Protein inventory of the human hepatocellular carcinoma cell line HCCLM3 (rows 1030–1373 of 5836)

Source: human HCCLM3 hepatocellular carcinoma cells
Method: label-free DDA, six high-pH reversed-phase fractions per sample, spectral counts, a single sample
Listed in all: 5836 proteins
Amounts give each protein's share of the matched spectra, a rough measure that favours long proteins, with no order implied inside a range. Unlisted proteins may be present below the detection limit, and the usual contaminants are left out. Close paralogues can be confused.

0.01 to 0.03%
Acetoacetyl-CoA synthetase (AACS); AP2-associated protein kinase 1 (AAK1); Broad substrate specificity ATP-binding cassette transporter ABCG2 (ABCG2); Acetyl-CoA acetyltransferase, cytosolic (ACAT2); Acyl-coenzyme A thioesterase 9, mitochondrial (ACOT9); Peroxisomal acyl-coenzyme A oxidase 1 (ACOX1); Long-chain-fatty-acid--CoA ligase 5 (ACSL5); Alpha-centractin (ACTR1A); Disintegrin and metalloproteinase domain-containing protein 9 (ADAM9); Activator of 90 kDa heat shock protein ATPase homolog 1 (AHSA1); Fructose-bisphosphate aldolase C (ALDOC); THO complex subunit 4 (ALYREF); Anaphase-promoting complex subunit 1 (ANAPC1); Rabankyrin-5 (ANKFY1); Ankyrin repeat and KH domain-containing protein 1 (ANKHD1); AP-1 complex subunit gamma-1 (AP1G1).
AP-1 complex subunit mu-1 (AP1M1); AP-2 complex subunit alpha-2 (AP2A2); AP-2 complex subunit mu (AP2M1); Amyloid-beta precursor protein (APP); ADP-ribosylation factor 4 (ARF4); Arfaptin-1 (ARFIP1); Rho GTPase-activating protein 5 (ARHGAP5); Rho guanine nucleotide exchange factor 11 (ARHGEF11); ADP-ribosylation factor-like protein 1 (ARL1); ADP-ribosylation factor-like protein 8A (ARL8A); Actin-related protein 2/3 complex subunit 4 (ARPC4); Acid ceramidase (ASAH1); Activating signal cointegrator 1 complex subunit 3 (ASCC3); ATP synthase peripheral stalk subunit b, mitochondrial (ATP5PB); V-type proton ATPase 116 kDa subunit a 1 (ATP6V0A1); V-type proton ATPase subunit B, brain isoform (ATP6V1B2).
Copper-transporting ATPase 1 (ATP7A); Transcriptional regulator ATRX (ATRX); Ataxin-10 (ATXN10); BAG family molecular chaperone regulator 3 (BAG3); Breast cancer anti-estrogen resistance protein 1 (BCAR1); Protein bicaudal D homolog 2 (BICD2); Myc box-dependent-interacting protein 1 (BIN1); Mitotic checkpoint protein BUB3 (BUB3); eIF5-mimic protein 2 (BZW1); Carbonic anhydrase 12 (CA12); Calcium/calmodulin-dependent protein kinase type II subunit delta (CAMK2D); Calmodulin-regulated spectrin-associated protein 2 (CAMSAP2); Caprin-1 (CAPRIN1); Caveolae-associated protein 3 (CAVIN3); PAT complex subunit CCDC47 (CCDC47); CD44 antigen (CD44).
CD63 antigen (CD63); Hsp90 co-chaperone Cdc37 (CDC37); Cadherin-17 (CDH17); Centromere protein F (CENPF); Centrosomal protein of 170 kDa (CEP170); Ceramide synthase 2 (CERS2); Cingulin (CGN); Chromodomain-helicase-DNA-binding protein 1 (CHD1); Protein CIP2A (CIP2A); CLIP-associating protein 2 (CLASP2); Chloride intracellular channel protein 2 (CLIC2); Chloride intracellular channel protein 4 (CLIC4); Clathrin interactor 1 (CLINT1); Putative lipid scramblase CLPTM1 (CLPTM1); ATP-dependent clpX-like chaperone, mitochondrial (CLPX); Protein canopy homolog 2 (CNPY2).
Coatomer subunit gamma-2 (COPG2); COP9 signalosome complex subunit 2 (COPS2); COP9 signalosome complex subunit 4 (COPS4); COP9 signalosome complex subunit 6 (COPS6); Cleavage and polyadenylation specificity factor subunit 1 (CPSF1); Cellular retinoic acid-binding protein 2 (CRABP2); RNA polymerase-associated protein CTR9 homolog (CTR9); Cullin-5 (CUL5); Cytochrome P450 4F11 (CYP4F11); DDB1- and CUL4-associated factor 1 (DCAF1); Dolichyl-diphosphooligosaccharide--protein glycosyltransferase 48 kDa subunit (DDOST); Probable ATP-dependent RNA helicase DDX23 (DDX23); ATP-dependent RNA helicase DDX54 (DDX54); Probable ATP-dependent RNA helicase DDX6 (DDX6); 2,4-dienoyl-CoA reductase [(3E)-enoyl-CoA-producing], mitochondrial (DECR1); Protein DEK (DEK).
Delta(24)-sterol reductase (DHCR24); ATP-dependent DNA/RNA helicase DHX36 (DHX36); Protein diaphanous homolog 2 (DIAPH2); Disco-interacting protein 2 homolog B (DIP2B); Disks large homolog 1 (DLG1); Disks large homolog 3 (DLG3); Dihydrolipoyllysine-residue succinyltransferase component of 2-oxoglutarate dehydrogenase complex, mitochondrial (DLST); DnaJ homolog subfamily B member 1 (DNAJB1); DnaJ homolog subfamily C member 2 (DNAJC2); Dynamin-1 (DNM1); Dedicator of cytokinesis protein 7 (DOCK7); Dipeptidyl peptidase 3 (DPP3); Developmentally-regulated GTP-binding protein 1 (DRG1); Destrin (DSTN); Cytoplasmic dynein 1 intermediate chain 2 (DYNC1I2); Cytoplasmic dynein 1 light intermediate chain 2 (DYNC1LI2).
Delta(3,5)-Delta(2,4)-dienoyl-CoA isomerase, mitochondrial (ECH1); EH domain-binding protein 1-like protein 1 (EHBP1L1); EH domain-containing protein 4 (EHD4); Peroxisomal bifunctional enzyme (EHHADH); Eukaryotic translation initiation factor 5 (EIF5); ELAV-like protein 1 (ELAVL1); Elongator complex protein 2 (ELP2); Echinoderm microtubule-associated protein-like 2 (EML2); Ephrin type-A receptor 2 (EPHA2); DNA excision repair protein ERCC-6-like (ERCC6L); Endoplasmic reticulum resident protein 29 (ERP29); Endoplasmic reticulum resident protein 44 (ERP44); Protein NOXP20 (FAM114A1); Protein FAM91A1 (FAM91A1); Four and a half LIM domains protein 2 (FHL2); FAD synthase (FLAD1).
Flotillin-1 (FLOT1); Flotillin-2 (FLOT2); Fibronectin type III domain-containing protein 3B (FNDC3B); Ras GTPase-activating protein-binding protein 2 (G3BP2); Galactokinase (GALK1); N-acetylgalactosaminyltransferase 7 (GALNT7); GRIP and coiled-coil domain-containing protein 2 (GCC2); Glutaredoxin-3 (GLRX3); Mannose-1-phosphate guanylyltransferase catalytic subunit beta (GMPPB); Golgin subfamily A member 2 (GOLGA2); Golgi integral membrane protein 4 (GOLIM4); Aspartate aminotransferase, cytoplasmic (GOT1); Glycerol-3-phosphate acyltransferase 3 (GPAT3); G-patch domain and KOW motifs-containing protein (GPKOW); GRIP1-associated protein 1 (GRIPAP1); Glutamate-rich WD repeat-containing protein 1 (GRWD1).
Glycogen synthase kinase-3 alpha (GSK3A); Glutathione S-transferase omega-1 (GSTO1); Histidine--tRNA ligase, cytoplasmic (HARS1); Histone deacetylase 2 (HDAC2); HEAT repeat-containing protein 5B (HEATR5B); Probable E3 ubiquitin-protein ligase HERC1 (HERC1); Beta-hexosaminidase subunit alpha (HEXA); Huntingtin-interacting protein 1 (HIP1); Heme oxygenase 2 (HMOX2); Heterogeneous nuclear ribonucleoprotein A0 (HNRNPA0); Heterogeneous nuclear ribonucleoprotein A/B (HNRNPAB); Heterogeneous nuclear ribonucleoprotein H2 (HNRNPH2); Heterogeneous nuclear ribonucleoprotein L-like (HNRNPLL); Hydroxysteroid dehydrogenase-like protein 2 (HSDL2); Hsp70-binding protein 1 (HSPBP1); 17S U2 SnRNP complex component HTATSF1 (HTATSF1).
Inositol monophosphatase 1 (IMPA1); E3 ubiquitin-protein ligase Itchy homolog (ITCH); Integrin alpha-3 (ITGA3); KIF-binding protein (KIFBP); Kinesin light chain 1 (KLC1); Kinesin light chain 2 (KLC2); Kinetochore-associated protein 1 (KNTC1); Importin subunit alpha-3 (KPNA4); Importin subunit alpha-7 (KPNA6); La-related protein 7 (LARP7); Galectin-1 (LGALS1); Galectin-3-binding protein (LGALS3BP); DNA ligase 3 (LIG3); Vesicular integral-membrane protein VIP36 (LMAN2); Putative RNA-binding protein Luc7-like 2 (LUC7L2); Alpha-mannosidase 2 (MAN2A1).
Mesencephalic astrocyte-derived neurotrophic factor (MANF); Microtubule-associated protein 1A (MAP1A); Muscleblind-like protein 1 (MBNL1); Methylcrotonoyl-CoA carboxylase subunit alpha, mitochondrial (MCCC1); Calcium uniporter protein, mitochondrial (MCU); NADP-dependent malic enzyme (ME1); NAD-dependent malic enzyme, mitochondrial (ME2); Protein MEMO1 (MEMO1); Malectin (MLEC); Melanophilin (MLPH); Helicase MOV-10 (MOV10); S-methyl-5'-thioadenosine phosphorylase (MTAP); Mucin-5AC (MUC5AC); Myeloid-associated differentiation marker (MYADM); N-acetyl-D-glucosamine kinase (NAGK); Nucleosome assembly protein 1-like 4 (NAP1L4).
Condensin complex subunit 3 (NCAPG); BOS complex subunit NCLN (NCLN); Protein NDRG1 (NDRG1); NADH dehydrogenase [ubiquinone] flavoprotein 1, mitochondrial (NDUFV1); Nuclear factor NF-kappa-B p100 subunit (NFKB2); Na(+)/H(+) exchange regulatory cofactor NHE-RF1 (NHERF1); Omega-amidase NIT2 (NIT2); 5'-nucleotidase domain-containing protein 1 (NT5DC1); ADP-sugar pyrophosphatase (NUDT5); Nuclear pore complex protein Nup107 (NUP107); Nuclear pore complex protein Nup88 (NUP88); OCIA domain-containing protein 2 (OCIAD2); Protein O-GlcNAcase (OGA); Oxysterol-binding protein-related protein 3 (OSBPL3); Ubiquitin thioesterase OTUB1 (OTUB1); Protein kinase C and casein kinase substrate in neurons protein 2 (PACSIN2).
PALM2-AKAP2 fusion protein (PALM2AKAP2); Protein PALS2 (PALS2); Bifunctional 3'-phosphoadenosine 5'-phosphosulfate synthase 2 (PAPSS2); Parkinson disease protein 7 (PARK7); Phosphoenolpyruvate carboxykinase [GTP], mitochondrial (PCK2); Ethanolamine-phosphate cytidylyltransferase (PCYT2); 2',5'-phosphodiesterase 12 (PDE12); Proline-, glutamic acid- and leucine-rich protein 1 (PELP1); Serine/threonine-protein phosphatase PGAM5, mitochondrial (PGAM5); Phosphopentomutase (PGM2); Phosphoacetylglucosamine mutase (PGM3); PHD finger protein 6 (PHF6); Phosphatidylinositol 4-phosphate 3-kinase C2 domain-containing subunit alpha (PIK3C2A); Phosphoinositide 3-kinase regulatory subunit 4 (PIK3R4); Phospholipase A-2-activating protein (PLAA); 1-phosphatidylinositol 4,5-bisphosphate phosphodiesterase beta-3 (PLCB3).
1-phosphatidylinositol 4,5-bisphosphate phosphodiesterase gamma-1 (PLCG1); Pleckstrin homology domain-containing family A member 5 (PLEKHA5); Perilipin-2 (PLIN2); Pleiotropic regulator 1 (PLRG1); Pogo transposable element with ZNF domain (POGZ); DNA polymerase delta catalytic subunit (POLD1); Polymerase delta-interacting protein 3 (POLDIP3); DNA-directed RNA polymerase, mitochondrial (POLRMT); Serum paraoxonase/arylesterase 2 (PON2); Serine/threonine-protein phosphatase 2A 55 kDa regulatory subunit B alpha isoform (PPP2R2A); Serine/threonine-protein phosphatase 4 regulatory subunit 1 (PPP4R1); 5'-AMP-activated protein kinase catalytic subunit alpha-1 (PRKAA1); cAMP-dependent protein kinase type I-alpha regulatory subunit (PRKAR1A); cAMP-dependent protein kinase type II-alpha regulatory subunit (PRKAR2A); U4/U6 small nuclear ribonucleoprotein Prp31 (PRPF31); Pre-mRNA-processing factor 6 (PRPF6).
Phosphoribosyl pyrophosphate synthase-associated protein 2 (PRPSAP2); Protein PRRC2A (PRRC2A); Proteasome subunit alpha type-2 (PSMA2); Proteasome subunit beta type-1 (PSMB1); Proteasome subunit beta type-5 (PSMB5); 26S proteasome non-ATPase regulatory subunit 4 (PSMD4); 26S proteasome non-ATPase regulatory subunit 7 (PSMD7); Tyrosine-protein phosphatase non-receptor type 11 (PTPN11); Pumilio homolog 1 (PUM1); Periodic tryptophan protein 2 homolog (PWP2); Glycogen phosphorylase, liver form (PYGL); Ras-related protein Rab-10 (RAB10); Ras-related protein Rab-1B (RAB1B); Ras-related protein Rab-21 (RAB21); Rab3 GTPase-activating protein catalytic subunit (RAB3GAP1); Rab GTPase-activating protein 1 (RABGAP1).
Rap1 GTPase-GDP dissociation stimulator 1 (RAP1GDS1); Ribonucleoprotein PTB-binding 1 (RAVER1); Histone-binding protein RBBP4 (RBBP4); RNA-binding protein 25 (RBM25); RNA-binding protein 28 (RBM28); RNA-binding protein 47 (RBM47); RNA-binding protein 8A (RBM8A); Regulator of chromosome condensation (RCC1); Retinol dehydrogenase 11 (RDH11); Replication factor C subunit 4 (RFC4); Rho-related GTP-binding protein RhoG (RHOG); Chaperone Ric-8A (RIC8A); Receptor-interacting serine/threonine-protein kinase 2 (RIPK2); RNA-binding protein RO60 (RO60); Rho-associated protein kinase 2 (ROCK2); Large ribosomal subunit protein uL5 (RPL11).
Large ribosomal subunit protein uL23 (RPL23A); Large ribosomal subunit protein eL24 (RPL24); Large ribosomal subunit protein eL33 (RPL35A); Large ribosomal subunit protein eL38 (RPL38); Large ribosomal subunit protein uL30 (RPL7); Small ribosomal subunit protein uS15 (RPS13); Small ribosomal subunit protein uS11 (RPS14); Small ribosomal subunit protein uS9 (RPS16); Small ribosomal subunit protein eS17 (RPS17); Small ribosomal subunit protein eS27 (RPS27); Small ribosomal subunit protein eS6 (RPS6); RUN and FYVE domain-containing protein 1 (RUFY1); Protein S100-A11 (S100A11); Protein S100-A6 (S100A6); Deoxynucleoside triphosphate triphosphohydrolase SAMHD1 (SAMHD1); Sorting and assembly machinery component 50 homolog (SAMM50).
Ribosome maturation protein SBDS (SBDS); Sterol carrier protein 2 (SCP2); Syntenin-1 (SDCBP); Serine dehydratase-like (SDSL); Protein transport protein Sec23B (SEC23B); Protein transport protein Sec24B (SEC24B); Protein transport protein Sec24C (SEC24C); Translocation protein SEC63 homolog (SEC63); Nucleoporin SEH1 (SEH1L); Septin-7 (SEPTIN7); Splicing factor 1 (SF1); Splicing factor 3A subunit 3 (SF3A3); Serine hydroxymethyltransferase, cytosolic (SHMT1); Paired amphipathic helix protein Sin3a (SIN3A); Superkiller complex protein 3 (SKIC3); S-phase kinase-associated protein 1 (SKP1).
Mitochondrial 2-oxoglutarate/malate carrier protein (SLC25A11); ADP/ATP translocase 3 (SLC25A6); Kanadaptin (SLC4A1AP); SAFB-like transcription modulator (SLTM); Small acidic protein (SMAP); Serine/threonine-protein kinase SMG1 (SMG1); WD40 repeat-containing protein SMU1 (SMU1); Small nuclear ribonucleoprotein-associated proteins B and B' (SNRPB); Sorting nexin-27 (SNX27); Sorting nexin-8 (SNX8); Sepiapterin reductase (SPR); SRSF protein kinase 2 (SRPK2); Serine/arginine-rich splicing factor 2 (SRSF2); Hsc70-interacting protein (ST13); Cohesin subunit SA-2 (STAG2); Striatin (STRN).
Dolichyl-diphosphooligosaccharide--protein glycosyltransferase subunit STT3A (STT3A); Syntaxin-binding protein 2 (STXBP2); Syntaxin-binding protein 3 (STXBP3); Activated RNA polymerase II transcriptional coactivator p15 (SUB1); Succinate--CoA ligase [GDP-forming] subunit beta, mitochondrial (SUCLG2); ATP-dependent RNA helicase SUPV3L1, mitochondrial (SUPV3L1); Surfeit locus protein 4 (SURF4); Supervillin (SVIL); Synapse-associated protein 1 (SYAP1); Serine/threonine-protein kinase TAO3 (TAOK3); Threonine--tRNA ligase, mitochondrial (TARS2); Transducin beta-like protein 2 (TBL2); FAST kinase domain-containing protein 4 (TBRG4); Very-long-chain enoyl-CoA reductase (TECR); Thyroid hormone receptor-associated protein 3 (THRAP3); Mitochondrial import inner membrane translocase subunit TIM44 (TIMM44).
Transmembrane 9 superfamily member 4 (TM9SF4); TATA element modulatory factor (TMF1); Tumor protein D52 (TPD52); Pachytene checkpoint protein 2 homolog (TRIP13); Thiosulfate sulfurtransferase (TST); U2 snRNP-associated SURP motif-containing protein (U2SURP); NEDD8-activating enzyme E1 catalytic subunit (UBA3); Ubiquilin-1 (UBQLN1); E3 UFM1-protein ligase 1 (UFL1); E3 ubiquitin-protein ligase UHRF1 (UHRF1); Protein unc-45 homolog A (UNC45A); U3 small nucleolar RNA-associated protein 14 homolog A (UTP14A); Non-selective voltage-gated ion channel VDAC3 (VDAC3); Intermembrane lipid transfer protein VPS13C (VPS13C); Vacuolar protein sorting-associated protein 26A (VPS26A); WD repeat-containing protein 75 (WDR75).
Wolframin (WFS1); Tyrosine-protein kinase Yes (YES1); YLP motif-containing protein 1 (YLPM1); YTH domain-containing family protein 3 (YTHDF3); Zinc finger CCCH domain-containing protein 14 (ZC3H14); Zinc finger CCHC domain-containing protein 8 (ZCCHC8); Centromere/kinetochore protein zw10 homolog (ZW10); Zinc finger ZZ-type and EF-hand domain-containing protein 1 (ZZEF1).